## Cricetulus griseus I79_022299 (14-3-3 protein theta)

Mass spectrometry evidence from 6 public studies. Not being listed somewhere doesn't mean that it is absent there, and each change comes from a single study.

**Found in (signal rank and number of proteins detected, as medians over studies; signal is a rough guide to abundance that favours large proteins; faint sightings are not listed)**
CHO-K1 cells  no. 150 of 4400 (3 studies, 34 to 470)
CHO-K1GS cells  no. 320 of 4700 (1 study)
V79 cells  no. 510 of 2200 (1 study)

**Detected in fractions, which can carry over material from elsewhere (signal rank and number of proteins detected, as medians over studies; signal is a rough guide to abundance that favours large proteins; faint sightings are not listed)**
CHO cells, culture medium  no. 8 of 1400 (1 study)
CHO cells, subcellular fractions pooled  no. 280 of 4600 (1 study)